# Os08g0276100 – Os08g0276100 protein, Oryza sativa

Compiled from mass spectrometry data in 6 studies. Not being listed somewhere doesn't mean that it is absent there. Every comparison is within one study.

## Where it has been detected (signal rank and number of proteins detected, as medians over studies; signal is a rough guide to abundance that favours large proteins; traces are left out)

• leaf — #1300 of 6800 (4 studies, 410 to 4100)
• shoot (Oryza sativa with Rhizoctonia solani) — #3000 of 4300 (1 study)

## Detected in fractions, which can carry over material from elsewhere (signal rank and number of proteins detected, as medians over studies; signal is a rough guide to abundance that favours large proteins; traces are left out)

• chloroplasts, membranes — #81 of 440 (1 study)